**Cplx3 (Complexin 3), Rattus norvegicus**

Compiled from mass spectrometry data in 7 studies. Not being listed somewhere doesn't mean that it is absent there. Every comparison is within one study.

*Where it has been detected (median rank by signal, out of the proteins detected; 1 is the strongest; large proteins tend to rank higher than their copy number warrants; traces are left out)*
- medial prefrontal cortex [rank 1300 of 4500 (1 study)]
- medial amygdala [rank 2100 of 4500 (1 study)]
- hippocampus [rank 3000 of 8500 (2 studies, 2600 to 3400)]
- frontal cortex [rank 2900 of 6700 (1 study)]
- neocortex [rank 2000 of 3300 (1 study)]
- cerebral cortex [rank 2400 of 3900 (1 study)]

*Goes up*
- hippocampus of 8.5-month-old male rats | NHE6 knockout vs wild type | 1.8× (n=7)